Tripartite motif-containing protein 26 (TRIM26) in Homo sapiens (entries 1 to 249 of 498)

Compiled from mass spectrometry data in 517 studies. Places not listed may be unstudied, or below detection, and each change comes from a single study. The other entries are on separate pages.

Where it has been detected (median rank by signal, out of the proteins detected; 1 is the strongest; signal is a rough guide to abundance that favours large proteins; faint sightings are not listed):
• OCI-AML2 cells  no. 430 of 2700 (1 study)
• tumor pericytes  no. 1100 of 5600 (1 study)
• 2102Ep cells  no. 980 of 3200 (1 study)
• metastatic pancreatic ductal adenocarcinoma tumor  no. 1500 of 7000 (1 study)
• HFFF-TERT fibroblasts (Homo sapiens with human cytomegalovirus)  no. 1400 of 5800 (1 study)
• SeAx cells  no. 1200 of 3500 (1 study)
• OCI-Ly1 cells  no. 1900 of 7900 (1 study)
• EGI-1 cells  no. 1700 of 5800 (1 study)
• skin organoid epidermis  no. 2000 of 7100 (1 study)
• LM2 cells  no. 2100 of 7400 (1 study)
• BT-20 cells  no. 2200 of 8100 (1 study)
• 1321N1 cells  no. 2500 of 11000 (1 study)
• cholangiocytes  no. 2200 of 7500 (1 study)
• foreskin fibroblasts  no. 1800 of 5100 (2 studies, 1000 to 2600)
• lymphoma cell lines  no. 2500 of 9100 (1 study)
• bone marrow stromal stem cells  no. 1600 of 3700 (1 study)
• LS180 cells  no. 2700 of 11000 (1 study)
• HaCaT cells (Homo sapiens with Human alphaherpesvirus 1)  no. 2000 of 5800 (1 study)
• BT-549 cells  no. 2200 of 7000 (3 studies, 1800 to 2800)
• HUVEC-CS cells  no. 2000 of 5900 (1 study)
• 1BR3-hTERT cells  no. 2300 of 7400 (1 study)
• A549 cells (Homo sapiens with Simian adenovirus Y25 with Severe acute respiratory syndrome coronavirus 2)  no. 2100 of 6400 (1 study)
• valve interstitial cells  no. 2400 of 7600 (1 study)
• RC-K8 cells  no. 2400 of 7800 (1 study)
• JJN-3 cells  no. 2500 of 8400 (1 study)
• TIG-3 cells  no. 2300 of 6700 (1 study)
• NCI-H660 cells  no. 2800 of 9500 (1 study)
• naive pluripotent stem cells  no. 1900 of 4300 (1 study)
• D283 Med cells  no. 2800 of 9600 (1 study)
• synovial membrane  no. 2400 of 7000 (1 study)
• SEM cells  no. 2600 of 8100 (1 study)
• Hs 578T cells  no. 2200 of 5600 (2 studies, 1200 to 3100)
• patient-derived tumoroids  no. 2400 of 6600 (1 study)
• Flp-In T-REx 293 cells  no. 2700 of 8300 (1 study)
• SaOS-2 cells  no. 2200 of 5400 (2 studies, 1900 to 2400)
• cancer cell lines  no. 2500 of 6900 (2 studies, 1900 to 3100)
• T47D cells  no. 2300 of 5900 (3 studies, 1900 to 3800)
• MelJuSo cells  no. 2500 of 6700 (1 study)
• trophectoderm-like cells  no. 2900 of 8600 (1 study)
• HT-29 cells  no. 2900 of 8300 (4 studies, 2500 to 4100)
• MEL202 R625G-DEG cells  no. 2900 of 7900 (1 study)
• RCC4 cells  no. 2600 of 6300 (1 study)
• OVCAR-8 cells  no. 2600 of 6600 (1 study)
• LS174T cells  no. 2500 of 6000 (1 study)
• CD8+ CAR-T cells  no. 2600 of 6400 (1 study)
• T-ALL cells  no. 2800 of 7500 (1 study)
• MRC-5 cells (Homo sapiens with Simian adenovirus Y25 with Severe acute respiratory syndrome coronavirus 2)  no. 2500 of 5900 (1 study)
• MRC-5 cells  no. 2500 of 5900 (1 study)
• LNCaP cells  no. 3100 of 8800 (1 study)
• KM12C cells  no. 2700 of 6800 (1 study)
• glioma stem cells  no. 3100 of 8500 (2 studies, 3000 to 3200)
• 92-1 cells  no. 1800 of 2900 (1 study)
• NCI-H1975 cells  no. 3000 of 7900 (1 study)
• choroid plexus organoids  no. 2700 of 6300 (1 study)
• HaCaT cells  no. 2800 of 7100 (4 studies, 1900 to 4500)
• Ramos cells  no. 2800 of 6700 (2 studies, 1700 to 3900)
• brain  no. 2700 of 6300 (1 study)
• NALM-6 cells  no. 3100 of 8100 (1 study)
• cervical squamous cell carcinoma cells  no. 2700 of 6300 (1 study)
• embryoid bodies  no. 2900 of 7200 (1 study)
• organotypic epidermis  no. 2800 of 6700 (1 study)
• 2-cell embryo  no. 2700 of 6100 (1 study)
• MCF7 and T47D cells  no. 3000 of 7400 (1 study)
• RPMI-8226 cells  no. 2700 of 6200 (2 studies, 2500 to 3000)
• urothelial cells (Homo sapiens with BK polyomavirus)  no. 3000 of 7500 (1 study)
• MFM223 and MDA-MB-231 cells  no. 2900 of 6900 (1 study)
• QBI-293 cells  no. 2900 of 7000 (1 study)
• GP2d cells  no. 2800 of 6200 (1 study)
• hESC-derived organoids  no. 3000 of 7200 (1 study)
• OMM2.5 cells  no. 2000 of 3400 (1 study)
• CHME3 cells  no. 2200 of 3800 (1 study)
• NCI-H1568 cells  no. 3000 of 7200 (1 study)
• A549 cells (Homo sapiens with Influenza A virus)  no. 3300 of 8600 (3 studies, 3100 to 5400)
• DLD-1 cells  no. 2700 of 5600 (6 studies, 1000 to 4100)
• UM-UC-3 cells  no. 2600 of 5200 (1 study)
• ARPE-19 cells  no. 3300 of 8300 (1 study)
• iPSC-derived cardioids  no. 2400 of 4600 (1 study)
• Flp-In 293 cells  no. 3100 of 7700 (1 study)
• TEX cells  no. 3000 of 6800 (1 study)
• kidney tubular epithelial cells  no. 3500 of 9200 (1 study)
• cancer-associated fibroblasts  no. 3000 of 6700 (2 studies, 2800 to 3100)
• urothelial cells  no. 3100 of 7500 (1 study)
• RKO cells  no. 2900 of 6500 (6 studies, 2600 to 3200)
• fibroblasts (Homo sapiens with Murine respirovirus)  no. 3100 of 7300 (1 study)
• MOLT-4 cells  no. 2700 of 5600 (2 studies, 2300 to 3200)
• cultured adipocytes  no. 2800 of 6000 (1 study)
• neutrophils  no. 2300 of 3900 (2 studies, 1300 to 3300)
• SCC13 cells  no. 2400 of 4400 (1 study)
• MDA-MB-468 cells  no. 3000 of 6700 (3 studies, 2200 to 3400)
• PEO1 cells  no. 2900 of 6300 (1 study)
• OV231 cells  no. 3100 of 7200 (1 study)
• H1299 cells  no. 3200 of 7500 (2 studies, 2600 to 3700)
• MO3.13 cells  no. 2100 of 3100 (1 study)
• keratinocytes  no. 2500 of 4600 (2 studies, 2300 to 2700)
• dental pulp stem cells  no. 2500 of 4400 (1 study)
• KM12SM cells  no. 3100 of 6700 (1 study)
• SK-MEL-28 cells  no. 3900 of 11000 (1 study)
• iPSC-derived neurons  no. 3200 of 7500 (4 studies, 2100 to 5000)
• pluripotent stem cells  no. 2800 of 5600 (1 study)
• fibroblasts  no. 3100 of 6800 (5 studies, 2900 to 3400)
• NCI-H929 cells  no. 3500 of 8500 (1 study)
• HEK293 cells  no. 3200 of 7100 (29 studies, middle half 2300 to 3800)
• subcutaneous adipose tissue  no. 2400 of 3900 (1 study)
• BJ-5ta cells  no. 3000 of 6400 (1 study)
• H226 cells  no. 2100 of 3100 (1 study)
• MDA-MB-231 cells  no. 3000 of 6200 (17 studies, middle half 2600 to 3900)
• LS1034 cells  no. 3400 of 7900 (1 study)
• A1847 cells  no. 2500 of 4400 (1 study)
• U2OS cells  no. 3300 of 7400 (9 studies, middle half 2800 to 3700)
• MCF-7 cells  no. 3200 of 7000 (14 studies, middle half 2800 to 3700)
• Burkitt lymphoma tumor  no. 2600 of 4900 (1 study)
• cultured cancer cells  no. 3500 of 8300 (1 study)
• HEK293T cells  no. 3200 of 7200 (18 studies, middle half 2700 to 3800)
• KG-1 cells  no. 3000 of 6000 (1 study)
• cultured breast cell line  no. 3200 of 6900 (1 study)
• colorectal cancer organoids  no. 3100 of 6300 (2 studies, 2200 to 3900)
• HK-2 cells (Homo sapiens with Severe acute respiratory syndrome coronavirus 2)  no. 2500 of 4300 (1 study)
• breast tumor  no. 2900 of 5800 (2 studies, 1700 to 4200)
• T24 cells  no. 3400 of 7700 (2 studies, 2400 to 4400)
• RS4;11 cells  no. 3000 of 5800 (1 study)
• H441 cells  no. 3400 of 7700 (2 studies, 2800 to 4000)
• SW1990 cells  no. 3200 of 7000 (1 study)
• SD-1 cells  no. 2900 of 5700 (1 study)
• lung  no. 3800 of 9800 (2 studies, 3800 to 3900)
• esophagus  no. 2600 of 4600 (2 studies, 1400 to 3900)
• liver  no. 3100 of 6200 (4 studies, 2200 to 4800)
• HFFF-TERT fibroblasts (Homo sapiens with Human betaherpesvirus 5)  no. 3300 of 7000 (2 studies, 2300 to 4200)
• HFFF2 cells  no. 3200 of 6700 (1 study)
• hTERT RPE-1 cells  no. 3500 of 7800 (2 studies)
• colon cancer cells  no. 3100 of 6100 (1 study)
• LPS141 cells  no. 3600 of 8200 (1 study)
• cerebral organoids  no. 3200 of 6500 (2 studies, 3100 to 3300)
• OV81.2 cells  no. 3400 of 7200 (1 study)
• UT-7 cells  no. 3100 of 5900 (1 study)
• DAOY cells  no. 3100 of 5900 (2 studies)
• urothelial tumor cells  no. 2500 of 3700 (1 study)
• CD4+ T cells  no. 3500 of 7700 (2 studies, 2900 to 4200)
• iPSC-derived midbrain progenitor cells  no. 3300 of 6700 (1 study)
• U251 cells  no. 3300 of 6600 (2 studies, 3000 to 3600)
• lentoid bodies  no. 3800 of 8700 (1 study)
• renal proximal tubular epithelial cells (Homo sapiens with BK polyomavirus)  no. 3500 of 7500 (1 study)
• prostate cancer cells  no. 4000 of 9600 (1 study)
• iPSC-derived astrocytes (Homo sapiens with JC polyomavirus)  no. 3500 of 7600 (1 study)
• PC-3 cells  no. 3500 of 7500 (4 studies, 2800 to 3900)
• VL-17A cells  no. 3200 of 6100 (1 study)
• OECM-1 cells  no. 3300 of 6700 (1 study)
• glioblastoma cells  no. 3500 of 7200 (3 studies, 3300 to 4400)
• VCaP cells  no. 3400 of 7100 (1 study)
• GAMG cells  no. 3400 of 7000 (2 studies, 3200 to 3600)
• kidney endothelial cells  no. 3800 of 8500 (1 study)
• lung endothelial cells  no. 3800 of 8500 (1 study)
• T-REx-293 cells  no. 3500 of 7100 (2 studies, 2900 to 4000)
• lung microvascular endothelial cells  no. 2800 of 4600 (1 study)
• T cells  no. 2700 of 4200 (2 studies, 1700 to 3600)
• SK-MEL-2 cells  no. 3300 of 6600 (1 study)
• A549-ACE2 cells  no. 3300 of 6300 (1 study)
• Jurkat cells  no. 3400 of 6800 (11 studies, middle half 2600 to 4100)
• SK-MEL-147 cells  no. 3700 of 8000 (1 study)
• pancreatic duct-like organoids  no. 2600 of 3900 (1 study)
• memory T cells  no. 3100 of 5500 (1 study)
• Caco-2 cells  no. 3500 of 7100 (2 studies, 2900 to 4100)
• HL-60 cells  no. 3100 of 5700 (3 studies, 3100 to 3700)
• renal proximal tubular epithelial cells  no. 3600 of 7500 (1 study)
• SNU-C5 cells (Homo sapiens with Escherichia coli)  no. 4000 of 9100 (1 study)
• pancreatic stellate cells  no. 2700 of 4200 (1 study)
• iPSC-derived microglia  no. 3400 of 6700 (2 studies, 3300 to 3600)
• aortic endothelial cells  no. 3900 of 8600 (1 study)
• SKOV3-IP1 cells  no. 3300 of 6300 (1 study)
• iPSC-derived cardiomyocytes  no. 4000 of 8800 (2 studies, 3900 to 4000)
• U-937 cells  no. 3300 of 6100 (4 studies, 2400 to 3700)
• kidney tubulointerstitium  no. 3500 of 6800 (1 study)
• SNU-423 cells  no. 3500 of 6600 (1 study)
• 22Rv1 cells  no. 3700 of 7300 (1 study)
• NB1 cells  no. 3900 of 8300 (2 studies, 3600 to 4200)
• neural progenitor cells  no. 3700 of 7300 (3 studies, 3400 to 4400)
• induced pluripotent stem cells  no. 3800 of 7900 (10 studies, middle half 3500 to 4500)
• brain endothelial cells  no. 3900 of 8500 (1 study)
• jejunal enterocytes  no. 3400 of 6200 (1 study)
• U-87 MG cells  no. 3800 of 7900 (2 studies, 3700 to 3900)
• embryonic stem cells  no. 3900 of 8100 (4 studies, 3100 to 5000)
• cardiac fibroblasts  no. 2700 of 3900 (1 study)
• Calu-3 cells (Homo sapiens with Severe acute respiratory syndrome coronavirus 2)  no. 3700 of 7400 (3 studies, 2900 to 4000)
• THP-1 macrophages  no. 3600 of 7100 (1 study)
• NT2-D1 cells  no. 3000 of 4800 (1 study)
• HCT116 cells  no. 3500 of 6700 (17 studies, middle half 3100 to 4000)
• BT-474 cells  no. 3700 of 7300 (2 studies, 2800 to 4600)
• blood outgrowth endothelial cells  no. 3900 of 8300 (1 study)
• SCaBER cells  no. 3200 of 5400 (1 study)
• AsPC-1 cells  no. 3500 of 6700 (1 study)
• LNCaP AI cells  no. 3600 of 6700 (1 study)
• MIA PaCa-2 cells  no. 3500 of 6500 (4 studies, 2700 to 3800)
• PNT1A cells  no. 3200 of 5300 (1 study)
• CD4+ CAR-T cells  no. 3100 of 5100 (1 study)
• SW1463 cells  no. 4000 of 8600 (1 study)
• SK-N-SH cells (Homo sapiens with Severe acute respiratory syndrome coronavirus 2)  no. 3000 of 4600 (1 study)
• NCI-H292 cells  no. 3400 of 6000 (1 study)
• SNU-C5 cells  no. 3900 of 8000 (1 study)
• COR-L24 cells  no. 4000 of 8500 (1 study)
• A549-hACE2 cells  no. 3600 of 6700 (1 study)
• proximal tubular epithelial cells  no. 3500 of 6400 (1 study)
• HUVEC  no. 3800 of 7500 (4 studies, 3100 to 5600)
• dermal microvascular endothelial cells  no. 3600 of 6700 (2 studies, 3300 to 3900)
• bronchoalveolar lavage fluid  no. 3000 of 4600 (1 study)
• MM.1S cells  no. 3400 of 5900 (7 studies, 2200 to 4100)
• HMC3 cells  no. 3900 of 8100 (2 studies, 3700 to 4100)
• CD4+CCR6+ T cells  no. 3100 of 5000 (1 study)
• skin  no. 3000 of 4700 (1 study)
• OVCAR-3 cells  no. 4100 of 8700 (2 studies, 3400 to 4800)
• umbilical vein endothelial cells  no. 3400 of 5900 (2 studies, 3200 to 3600)
• pancreas  no. 3500 of 6300 (2 studies)
• A549-hACE2 cells (Homo sapiens with Severe acute respiratory syndrome coronavirus 2)  no. 3600 of 6700 (1 study)
• MCF10A cells  no. 3800 of 7200 (5 studies, 1000 to 4800)
• Kasumi-1 cells  no. 3400 of 5900 (1 study)
• HFFF-TERT fibroblasts  no. 3700 of 6900 (2 studies, 3200 to 4200)
• dermal fibroblasts  no. 3400 of 5700 (4 studies, 2900 to 3800)
• HT-1080 cells  no. 4100 of 8500 (2 studies, 3900 to 4300)
• double-positive cells  no. 3400 of 5800 (1 study)
• A549-ACE2 cells (Homo sapiens with Severe acute respiratory syndrome coronavirus 2)  no. 3600 of 6300 (1 study)
• colorectal tumor  no. 4000 of 8000 (2 studies, 3300 to 4700)
• fibroblasts (Homo sapiens with Human betaherpesvirus 5)  no. 3700 of 6900 (1 study)
• SH-SY5Y cells  no. 4100 of 8400 (7 studies, 3300 to 5500)
• HCT-15 cells  no. 3300 of 5400 (1 study)
• LX-2 cells  no. 3900 of 7300 (2 studies, 3600 to 4100)
• cardiac endothelial cells  no. 4100 of 8400 (1 study)
• breast  no. 3500 of 5900 (1 study)
• A431 cells  no. 4000 of 8000 (2 studies, 3800 to 4300)
• telencephalic organoids  no. 3500 of 5900 (1 study)
• A549 cells  no. 3900 of 7300 (18 studies, middle half 3100 to 4400)
• craniopharyngioma  no. 3300 of 5300 (1 study)
• adrenal gland  no. 3800 of 6900 (2 studies, 3700 to 3900)
• HFFF-TERT fibroblasts (Homo sapiens with Vaccinia virus)  no. 3800 of 6900 (2 studies, 3300 to 4300)
• LM3 cells  no. 3300 of 5300 (1 study)
• THP-1 macrophages (Homo sapiens with Vaccinia virus)  no. 3900 of 7200 (1 study)
• gastric cancer cell lines  no. 3900 of 7500 (1 study)
• EOL-1 cells  no. 3500 of 5900 (1 study)
• Calu-3 cells  no. 3900 of 7400 (2 studies, 3700 to 4200)
• A375 cells  no. 4100 of 8000 (3 studies, 3900 to 4300)
• iPSC-derived dopaminergic neurons  no. 4300 of 8800 (1 study)
• liver endothelial cells  no. 4200 of 8400 (1 study)
• neurons  no. 3500 of 5800 (1 study)
• OPM-2 cells  no. 4100 of 8100 (1 study)
• monocyte-derived macrophages  no. 3500 of 5700 (2 studies, 3200 to 3800)
• A673 cells  no. 3500 of 5900 (2 studies, 2700 to 4400)
• endothelial colony forming cells  no. 4200 of 8300 (1 study)
• PLB-985 cells  no. 3500 of 5900 (1 study)
• bronchial epithelial cells  no. 3400 of 5500 (1 study)
• HFFF2 cells (Homo sapiens with Human betaherpesvirus 5)  no. 3800 of 6800 (1 study)
• skin fibroblasts  no. 3500 of 5700 (3 studies, 3000 to 4300)
• microglia  no. 4000 of 7200 (1 study)